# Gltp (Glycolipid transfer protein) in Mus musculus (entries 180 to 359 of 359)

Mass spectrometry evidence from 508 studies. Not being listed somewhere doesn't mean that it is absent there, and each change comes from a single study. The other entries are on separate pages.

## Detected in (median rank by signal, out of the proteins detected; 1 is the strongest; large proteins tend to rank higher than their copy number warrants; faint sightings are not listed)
• cortical astrocytes | rank 3100 of 6500 (1 study)
• embryo | rank 2800 of 5400 (2 studies, 2300 to 3400)
• ovary | rank 3200 of 6900 (2 studies, 3000 to 3400)
• heart | rank 2700 of 4800 (7 studies, 2200 to 4900)
• diaphragm | rank 3000 of 6100 (1 study)
• left ventricle | rank 2700 of 4800 (1 study)
• activated splenocytes | rank 2800 of 5000 (1 study)
• Th17 cells | rank 2700 of 4600 (2 studies, 1400 to 3900)
• intestinal epithelial cells | rank 3400 of 7300 (1 study)
• gastric epithelial cells | rank 2600 of 4400 (1 study)
• embryonic fibroblasts | rank 3300 of 6800 (14 studies, middle half 2500 to 3900)
• LLC cells | rank 2900 of 5500 (1 study)
• blood basophils | rank 2400 of 3700 (1 study)
• hippocampal CA pyramidal cell layer | rank 2400 of 3800 (1 study)
• neocortex | rank 2900 of 5100 (1 study)
• C2C12 cells | rank 3100 of 6100 (2 studies, 2000 to 4300)
• NCU10K cells | rank 2400 of 3600 (1 study)
• skin fibroblasts | rank 3000 of 5400 (1 study)
• spinal cord stem cell cultures | rank 2900 of 4900 (1 study)
• embryonic stem cells | rank 3000 of 5500 (14 studies, middle half 2500 to 3300)
• germinal vesicle oocytes | rank 2500 of 3800 (2 studies, 1100 to 4000)
• cortico-hippocampal neurons | rank 2600 of 3800 (1 study)
• glomerulus | rank 2700 of 4100 (2 studies)
• embryonic cerebral cortex | rank 3400 of 6200 (2 studies, 2500 to 4200)
• hippocampal neurons | rank 3700 of 7300 (2 studies, 3500 to 3800)
• retinal progenitor cells | rank 3000 of 4700 (1 study)
• B16-F10 cells | rank 3700 of 7400 (1 study)
• blastocyst | rank 3100 of 5100 (2 studies, 2800 to 3400)
• aorta | rank 3000 of 4600 (2 studies)
• small cell lung cancer cells | rank 3400 of 5700 (1 study)
• mIMCD-3 cells | rank 3200 of 5100 (2 studies, 2700 to 3600)
• MIN6 cells | rank 4200 of 8300 (1 study)
• Ba/F3 cells | rank 3500 of 5700 (1 study)
• fibroblasts | rank 3700 of 6400 (2 studies, 3300 to 4100)
• podocytes | rank 4000 of 7400 (1 study)
• hematopoietic progenitor cells | rank 3800 of 6600 (1 study)
• cardiomyocytes | rank 3600 of 5800 (2 studies, 3500 to 3600)
• pluripotent stem cells | rank 4000 of 7000 (1 study)
• pancreatic epithelial cells | rank 3500 of 5400 (1 study)
• testis | rank 4400 of 8600 (3 studies, 4100 to 5500)
• LM3 cells | rank 3700 of 5800 (1 study)
• round spermatids | rank 3800 of 6100 (2 studies, 3300 to 4300)
• liver | rank 4100 of 7200 (12 studies, middle half 3400 to 4700)
• blood myeloid cells | rank 3800 of 6000 (1 study)
• cortical neurons | rank 4400 of 7700 (2 studies, 4100 to 4700)
• NSC-34 cells | rank 4000 of 6300 (1 study)
• lung fibroblasts | rank 4300 of 7100 (1 study)
• hippocampal graft (Homo sapiens with Mus musculus) | rank 4600 of 7600 (1 study)
• posterior presomitic mesoderm | rank 4800 of 7400 (1 study)
• anterior presomitic mesoderm | rank 4900 of 7500 (1 study)
• thoracic aorta | rank 5000 of 7900 (1 study)
• primary neurons | rank 5500 of 9200 (1 study)
• kidney glomerulus | rank 5600 of 8800 (1 study)
• hepatoma cells | rank 5800 of 8600 (1 study)

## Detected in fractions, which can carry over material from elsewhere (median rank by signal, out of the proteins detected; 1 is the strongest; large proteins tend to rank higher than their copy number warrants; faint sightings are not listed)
• hippocampus, cytosol | rank 280 of 7800 (1 study)
• cerebral cortex, cytosol | rank 470 of 8200 (1 study)
• bone marrow, cytoplasm | rank 470 of 7300 (1 study)
• cerebral cortex, synaptosomes | rank 530 of 8100 (1 study)
• T-cell blasts, exosomes | rank 380 of 3100 (1 study)
• T-cell blasts, T-cell immunological synaptosomes | rank 400 of 3300 (1 study)
• hippocampus, synaptosomes | rank 660 of 8100 (1 study)
• brain microvessels, microvascular fragments | rank 790 of 9100 (1 study)
• brain, myelin | rank 310 of 1300 (2 studies, 190 to 430)
• gonadal white adipocytes, culture medium | rank 760 of 6900 (1 study)
• spinal cord, insoluble fraction | rank 600 of 3800 (1 study)
• brain and spinal cord, myelin | rank 660 of 4400 (1 study)
• striatum, synaptosomes | rank 1000 of 7800 (1 study)
• bone marrow, membranes | rank 1100 of 8500 (1 study)
• brain, extracellular vesicles | rank 610 of 2400 (2 studies, 270 to 950)
• MH-S cells, extracellular vesicles | rank 1200 of 4300 (1 study)
• bone marrow neutrophils, neutrophil extracellular traps | rank 1200 of 4600 (1 study)
• lung, nuclear extract | rank 1800 of 7400 (1 study)
• cerebral cortex, synaptoneurosomes | rank 2000 of 8600 (1 study)
• embryonic stem cells, chromatin | rank 2200 of 7900 (1 study)

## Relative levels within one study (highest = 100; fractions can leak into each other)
• left atrium 100, right atrium 85, right ventricle 8, left ventricle 7
• skeletal muscle 100, kidney 38, heart 28, liver 19, down to spleen 14
• brain 100, liver 47, kidney 31
• spleen 100, thymus 90, kidney 66, lung 25
• cultured microglia 100, microglia 61, BV-2 cells 22
• cerebellum 100, hippocampus 67, cerebral cortex 50
• brain 100, kidney 32, liver 16
• brain 100, lung 58, spleen 53, stomach 45, down to small intestine 16
• dorsal spinal cord 100, sciatic nerve 30, paw skin 18, dorsal root ganglion 5
• fractions of neural stem cells: cytosol 100, whole 89, nucleus 24
• striatum 100, septum 90, tectum 85, cerebellum 66, down to olfactory bulb 31
• fractions of 4T1 cells: blebbisomes 100, large extracellular vesicles 61, motile vesicles 50, 2800 g pellet 38, down to small extracellular vesicles 32

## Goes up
• 4 weeks vs 1 week of age [brain of C57BL/6J mice]: 5.4-fold (n=9)
• high-fat diet vs normal chow diet [interscapular brown adipose tissue of mice]: 1.5-fold (n=4)
• 8 weeks high-fat diet vs 8 weeks regular chow [epididymal visceral white adipose tissue of mice]: 2.1-fold (n=5)
• 4 weeks high-fat diet then 4 weeks chow vs 8 weeks regular chow [epididymal visceral white adipose tissue of mice]: 1.8-fold (n=5)
• differentiated enterocyte-like state (Wnt inhibition with IWP-2) vs crypt-like state (Wnt stimulation with CHIR99021) [mini-gut organoids grown from mouse Lgr5+ intestinal stem cells in Matrigel]: 2-fold (n=3)
• differentiated (Wnt inhibition, IWP-2) vs crypt-like (Wnt stimulation, CHIR99021) [mini-gut organoids grown in Matrigel from mouse Lgr5+ intestinal stem cells]: 1.9-fold (n=3)
• Foxn1 overexpression vs GFP control, both in normoxia [cultured mouse keratinocytes co-cultured with dermal fibroblasts]: 2.3-fold
• Foxn1 overexpression vs GFP control, both in hypoxia [cultured mouse keratinocytes co-cultured with dermal fibroblasts]: 2.1-fold
• unilateral ureteral obstruction vs sham operation [kidney of adult mice]: 1.8-fold (n=5)
• old (20 months) vs young (3 months) [left ventricle of male C57BL/6J mice]: 1.5-fold (n=5)
• AML1-ETO-driven vs MLL-AF9-driven leukemia [leukemia stem cell-enriched GFP+Kit+ bone marrow cells from mice transplanted with LSK cells transduced with an oncogene]: 2.5-fold (n=4)
• CDAHFD vs regular chow [liver of mice]: 1.7-fold (n=6)
• CCl4 vs olive oil control [liver of male C57BL/6 mice]: 1.5-fold (n=3)
• advanced NASH (fibrotic) vs normal [liver of mice]: 2.1-fold (n=8)
• hepatocyte-specific Atg7 knockout vs control [cytoplasmic fraction of livers from 3-month-old C57BL/6 mice]: 5.4-fold
• fast food-mimicking diet vs low-fat diet, both at 22 °C for 24 weeks [liver of adult male mice]: 2.5-fold (n=6)
• Neisseria OMVs (50 µg/mL, 24 h) vs PBS [mouse macrophages in culture]: 1.7-fold (n=3)
• GCN2iB vs DMSO, in low arginine medium [mouse MBEC4 brain microvascular endothelial cells]: 1.7-fold (n=3)
• postnatal day 15 vs day 10 [oocytes isolated from mouse ovaries]: 1.8-fold (n=6)
• postnatal day 21 vs day 15 [oocytes isolated from mouse ovaries]: 1.8-fold (n=6)
• Pkp2 conditional knockout vs control [right ventricle of mice]: 1.4-fold (n=5)
• old (20 months) vs young (3 months) [right ventricle of male C57BL/6J mice]: 1.6-fold (n=5)
• imiquimod with vehicle gel vs vehicle gel only [back skin of adult mice]: 1.6-fold (n=6)
• 4 weeks vs 1 week of age [spleen of C57BL/6J mice]: 1.7-fold (n=10)
• high-fat diet in low responders vs control diet [visceral white adipose tissue of adult male C57BL/6 mice]: 1.9-fold (n=6)

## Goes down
• LPS + IL-4 stimulation vs naive [primary B cells from mouse lymph nodes, activated in culture]: 1.7-fold (n=3)
• TLR9 ligand added vs none, in wild-type B cells stimulated with anti-IgM and anti-CD40 [splenic CD23+ B cells from mice, purified and stimulated in vitro]: 1.4-fold (n=4)
• TLR9 ligand added vs none, in Rock1 knockout B cells stimulated with anti-IgM and anti-CD40 [splenic CD23+ B cells from mice, purified and stimulated in vitro]: 1.5-fold (n=4)
• Gltp conditional knockout vs Cre control [myelin purified from brains of P28 mice]: quantified only in Cre control (n=4)
• Acly shRNA knockdown vs control [mouse C3H10T1/2 cells]: 1.6-fold (n=3)
• CD3/CD28 activation for 24 h vs non-stimulated, empty vector [primary CD4+ T cells from mice transduced with an empty vector]: 1.9-fold (n=4)
• CD3/CD28 activation for 48 h vs non-stimulated, empty vector [primary CD4+ T cells from mice transduced with an empty vector]: 2.3-fold (n=4)
• CD3/CD28 stimulation for 48 h vs not stimulated, Foxk1 knockout [CD8+ T cells from wild-type mice]: 1.9-fold (n=4)
• wild-type C. rodentium-attached cells (6 dpi) vs uninfected [EpCAM+ colonic epithelial cells sorted from distal colon of C57BL/6 mice]: 1.8-fold (n=3)
• CRM12 C. rodentium-attached cells (6 dpi) vs uninfected [EpCAM+ colonic epithelial cells sorted from distal colon of C57BL/6 mice]: 1.8-fold (n=3)
• ZNG1 mutant vs wild type, both with Beng50 [cultured mouse cells with mutant ZNG1 vs cultured mouse cells with wild-type ZNG1]: 2.2-fold (n=4)
• CYLD-deficient vs wild-type, day 3 of reprogramming [mouse embryonic fibroblasts and early iPSC colonies during reprogramming with Yamanaka factors]: 1.8-fold (n=3)
• CYLD-deficient vs wild-type, day 4 of reprogramming [mouse embryonic fibroblasts and early iPSC colonies during reprogramming with Yamanaka factors]: 2.4-fold (n=3)
• serum/LIF steady state vs 2iL ground state [mouse E14Tg2a embryonic stem cells]: 2.3-fold (n=3)
• epiblast-like stem cells (72 h) vs 2iL ground state [mouse E14Tg2a embryonic stem cells]: 2.4-fold (n=3)
• 2iL to serum/LIF for 1 day vs 2iL [mouse E14Tg2a embryonic stem cells]: 1.8-fold (n=3)
• 2iL to serum/LIF for 3 days vs 2iL [mouse E14Tg2a embryonic stem cells]: 2.4-fold (n=3)
• 2iL to serum/LIF for 7 days vs 2iL [mouse E14Tg2a embryonic stem cells]: 2-fold (n=3)
• 96 h vs 0 h [mouse embryonic stem cell-derived gastruloids]: 1.8-fold (n=3)
• 120 h vs 0 h [mouse embryonic stem cell-derived gastruloids]: 2.1-fold (n=3)
• wild-type Citrobacter rodentium infection vs uninfected [intestinal epithelial cells isolated from the colon of mice]: 1.6-fold (n=2)
• NPLC0393 vs no NPLC0393, both with CCl4 [liver of male C57BL/6 mice]: 1.4-fold (n=3)
• 4 weeks vs 1 week of age [liver of C57BL/6J mice]: 2-fold (n=10)
• p62 T352A knock-in vs p62 wild type, both with hepatocyte Atg7 knockout [cytoplasmic fraction of livers from 3-month-old C57BL/6 mice]: 3.8-fold
• 32 °C vs 37 °C, both in 350 mOsm/l medium [quiescent primary lung fibroblasts from mice, grown to confluence in culture]: 1.5-fold (n=2)
• IgE and IL-4 vs untreated [cultured primary mouse mast cells]: 2.1-fold (n=4)
• IL-4 and IL-33 vs untreated [cultured primary mouse mast cells]: 2.5-fold (n=4)
• IgE, IL-4 and IL-33 vs untreated [cultured primary mouse mast cells]: 2.2-fold (n=4)
• osmotic stress (sucrose 450 mosm/L, 24 h) vs control medium, both mock transfected [mouse embryonic fibroblast (MEF) cells]: 3.7-fold (n=5)
• osmotic stress (sucrose 450 mosm/L, 24 h) vs control medium, both Bpgm knockdown [mouse embryonic fibroblast (MEF) cells]: 2.1-fold (n=5)
• 4F mini-oocytes (day 21) vs in vivo fully grown oocytes [oocyte-like cells (mini-oocytes) induced in culture from mouse embryonic stem cells vs fully grown oocytes collected from ovaries of mice]: 2.4-fold (n=3)
• 8F mini-oocytes (day 21) vs in vivo fully grown oocytes [oocyte-like cells (mini-oocytes) induced in culture from mouse embryonic stem cells vs fully grown oocytes collected from ovaries of mice]: 2.8-fold (n=3)
• 24 h activation with anti-CD3/CD28 vs resting, young mice [naive CD4+ T cells purified from spleens of mice]: 1.6-fold (n=3)
• valinomycin vs vehicle [mouse NIH-3T3 fibroblasts]: 1.8-fold (n=3)
• Erk1 R84S vs wild-type Erk1, day 3 [NIH3T3 mouse fibroblast stable clones expressing human Erk1]: 1.5-fold (n=3)
• Erk1 R84H vs wild-type Erk1, day 3 [NIH3T3 mouse fibroblast stable clones expressing human Erk1]: 1.5-fold (n=3)
• postnatal day 5 vs day 2 [oocytes isolated from mouse ovaries]: 1.9-fold (n=6)
• early diplotene vs late pachytene spermatocytes [sorted male germ cells from mouse testis]: 1.8-fold (n=3)
• cold (5 °C) vs thermoneutral (30 °C), 3 weeks [subcutaneous white adipose tissue of male C57BL/6J mice]: 1.7-fold (n=5)
• corneal abrasion (18 h) vs basal, in Pax6+/+ mice [tears of adult female mice]: 1.6-fold (n=5)
• corneal abrasion (18 h) vs basal, in Pax6+/- mutant mice [tears of adult female mice]: 1.8-fold (n=5)
• corneal abrasion (18 h) vs basal, in Pax6+/- mutant mice [tears of adult male mice]: 1.6-fold (n=5)

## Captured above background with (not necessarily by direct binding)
• HA-IKZF1 wild-type pull-down vs control cells pull-down [anti-HA pull-downs from mouse B3 pre-B cells]: quantified only in IKZF1 wild type (n=3)
• 10 µM sterculic acid vs vehicle, no LPS [streptavidin pull-downs of biotin-tetrazine clicked proteins from mouse DC2.4 dendritic cells]: 2.8-fold (n=3)
• 10 µM sterculic acid vs vehicle, both after 100 ng/mL LPS for 24 h [streptavidin pull-downs of biotin-tetrazine clicked proteins from mouse DC2.4 dendritic cells]: 3.3-fold (n=3)

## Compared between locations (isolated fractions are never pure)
• isolated brain endothelial cells vs full brain tissue [Mus musculus]: 2.4-fold lower (n=4)
• cerebellum vs frontal cortex [Mus musculus]: 2.1-fold higher (n=8)
• dorsal spinal cord vs dorsal root ganglia [Mus musculus]: 21-fold higher (n=6)
• kidney vs brain [Mus musculus]: 3.2-fold lower (n=2)
• kidney vs liver, ZT4 [Mus musculus nuclear extract]: quantified only in Kidney ZT4 (n=3)
• kidney vs liver, ZT7 [Mus musculus nuclear extract]: quantified only in Kidney ZT7 (n=3)
• left atrium vs left ventricle [heart tissue of mice]: 13-fold higher (n=3)
• Lgr5-high cells vs Lgr5-low cells [Mus musculus]: 1.6-fold lower (n=12)
• liver vs kidney [Mus musculus]: 1.8-fold lower (n=4)
• liver vs brain [Mus musculus]: 2.1-fold lower (n=2)
• liver vs brain [Mus musculus]: 6.2-fold lower (n=2)
• lung vs kidney [Mus musculus]: 2.5-fold lower (n=3)
• lung vs liver, ZT7 [Mus musculus nuclear extract]: quantified only in Lung ZT7 (n=3)
• lung vs liver, ZT10 [Mus musculus nuclear extract]: quantified only in Lung ZT10 (n=3)
• nucleus vs whole cell input [mouse neural stem cells]: 3.6-fold lower (n=4)
• nucleus vs cytosol [mouse neural stem cells]: 4.2-fold lower (n=4)
• pDC vs cDC2 [Mus musculus]: 4.6-fold higher (n=4)
• right atrium vs right ventricle [heart tissue of mice]: 9.3-fold higher (n=3)
• epithelial cell-enriched fraction vs whole jejunum tissue [Mus musculus]: 1.8-fold higher (n=9)
• TIS vs parental cell lysate [Mus musculus T-cell blasts]: 17-fold higher (n=3)
• exosomes vs parental cell lysate [Mus musculus T-cell blasts]: 31-fold higher (n=3)
• TIS vs parental cell lysate [Mus musculus T-cell blasts]: 42-fold higher (n=3)
• exosomes vs parental cell lysate [Mus musculus T-cell blasts]: 18-fold higher (n=3)